**Gas2l1, Growth arrest-specific 2 like 1, Rattus norvegicus**

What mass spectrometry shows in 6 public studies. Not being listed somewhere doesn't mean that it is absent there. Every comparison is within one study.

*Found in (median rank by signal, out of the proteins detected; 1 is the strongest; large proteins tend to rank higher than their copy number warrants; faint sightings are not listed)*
  spinal cord [rank 3400 of 6900 (2 studies, 2600 to 4300)]
  testis [rank 3800 of 5600 (1 study)]
  hippocampus [rank 5300 of 8500 (2 studies, 5200 to 5400)]
  INS-1E cells [rank 6500 of 10000 (1 study)]

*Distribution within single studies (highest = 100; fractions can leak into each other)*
  fractions of INS-1E cells: nucleus 100, cytoplasm 22, whole 18, membranes 15

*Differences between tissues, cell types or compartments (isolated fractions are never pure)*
  nucleus vs total lysate [Rattus norvegicus INS-1E cells]: 5.2× higher (n=3)